== Lipids of kidney from lean db/m control mice, negative-ion LC-MS ==

Kidneys were taken from db/m mice, which carry one copy of the leptin receptor mutation and stay lean and non-diabetic. They serve as controls for db/db mice, an obese type 2 diabetes model prone to microvascular damage such as nephropathy. Lipids were profiled by reversed-phase LC-MS in negative ion mode, which favours free fatty acids, acidic phospholipids and cardiolipins.

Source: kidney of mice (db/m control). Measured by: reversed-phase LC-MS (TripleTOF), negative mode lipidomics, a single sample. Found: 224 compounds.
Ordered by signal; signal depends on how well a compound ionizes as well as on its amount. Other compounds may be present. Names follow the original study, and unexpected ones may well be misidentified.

  FA 16:0
  FA 18:0
  PE 38:4
  FA 18:1
  FA 22:1
  Arachidonic acid
  FA 18:2
  PE 38:5
  PC 38:6
  PE 38:6
  PE P-38:6
  PE 40:6
  PE 36:4
  CL 74:7
  PE P-40:6
  PE P-36:4
  PC 32:0
  PE 36:5
  PE 40:7
  PE P-38:4
  PS 38:4
  CL 74:9
  PE P-38:5
  LPE 18:0
  CL 78:5
  FA 20:0
  PC 34:1
  PC 36:4
  PC 34:2
  PC 38:5
  PE 40:5
  CL 74:5
  PE 38:3
  PE 36:3
  PE 36:2
  PE 38:7
  PS 40:6
  PC 38:4
  PC 36:2
  PE 40:8
  CL 78:13
  PC 40:6
  FA 22:0
  CL 82:15
  PC 36:3
  PC 36:5
  PS 36:1
  LPE 22:6
  PE P-40:5
  PG 34:1
  PE P-40:4
  LPE 20:4
  LPE 16:0
  PE P-36:5
  FA 24:1
  PE 34:2
  FA 24:0
  PI 34:1
  FA 20:1
  FA 20:2
  PE 36:1
  PC 36:1
  PC 40:8
  PG 36:2
  PI 38:4
  PC 38:7
  PG 44:11
  PS 38:6
  CL 78:4
  PE 42:10
  PE P-38:3
  LPE 18:1
  PC 32:1
  PS 36:4
  PE 37:4
  PE 42:9
  PS 40:5
  PS 38:5
  PC 34:4
  PS 38:3
  PS 34:1
  PG 36:0
  PE 40:4
  CL 76:7
  PC 38:3
  PG 40:7
  PC 40:9
  PG 40:8
  PC 40:7
  PE P-34:0
  PC 30:0
  PS 35:1
  PE 39:7
  PE 36:6
  PE 39:6
  PI 40:6
  PC 34:3
  CL 80:13
  CL 74:11
  PA 40:6
  PE 37:5
  PE P-42:6
  CL 80:7
  PG 32:0
  PG 36:1
  CL 74:3
  CL 72:7
  FA 22:2
  PC 40:5
  PC 37:5
  PG 34:2
  PA 39:2
  PC 36:6
  PC 32:2
  PE 34:3
  CL 70:5
  PI 38:3
  PI 38:6
  FA 24:2
  PC 38:2
  PC 37:6
  PE 42:11
  PE 38:2
  PE 40:9
  PS 46:10
  PC 42:10
  PE 42:8
  LPE 20:5
  CL 82:17
  LPE 18:2
  PG 38:6
  PS 36:5
  PC 36:0
  PE 32:0
  PE 32:1
  PG 36:4
  PE 35:4
  CL 66:1
  PC 37:4
  PG 40:6
  PC 39:6
  PI 40:5
  PE P-32:0
  PE P-42:5
  PC 31:0
  PS 36:3
  PG 42:9
  PE 38:1
  PE 44:4
  FA 22:3
  PG 36:3
  PE 42:7
  PS 40:7
  PC 35:2
  PS 34:2
  LPE 22:5
  PE P-38:2
  PA 40:4
  PC 35:4
  PE 35:2
  PE 40:3
  CL 72:3
  PC 30:1
  PE 41:6
  PC 33:2
  PI 36:2
  CL 76:11
  CL 76:1
  PC 33:1
  PC 33:0
  PI 34:2
  PC 39:7
  PC 29:0
  CL 72:6
  PE 42:6
  CL 82:5
  CL 72:8
  FA 24:3
  CL 78:1
  PC 40:4
  CL 74:8
  LPE 16:1
  PC 42:11
  PE 36:0
  PC 37:1
  PE P-42:4
  LPE 20:3
  PC 35:3
  PG 33:0
  PS 40:3
  PC 44:3
  CL 76:12
  PE 34:4
  CL 72:5
  PC 44:4
  PA 38:3
  PE 35:3
  PC 38:8
  PC 42:9
  CL 70:7
  PC 28:0
  PC 44:5
  PE 30:0
  PE 33:2
  PC 40:3
  PC 24:6
  PE 32:2
  PC 42:5
  PE 39:1
  PE 37:1
  PA 36:2
  PC 31:1
  CL 66:3
  PC 41:6
  PC 43:4
  LPE 22:4
  LPE 20:1
  PE 34:1
  PC 42:6
  PA 42:1
  PC 46:5
  PS 40:8
  PA 39:0
  PA 44:1

Free palmitic and stearic acids lead the list, with arachidonate-containing PE 38:4 the most prominent phospholipid. Several cardiolipins rank fairly high, in keeping with the mitochondria-rich renal tubules. Lipids are annotated by total chain length and double bonds, so individual fatty acyl chains are not resolved. The profile comes from a single animal, so it is not replicated.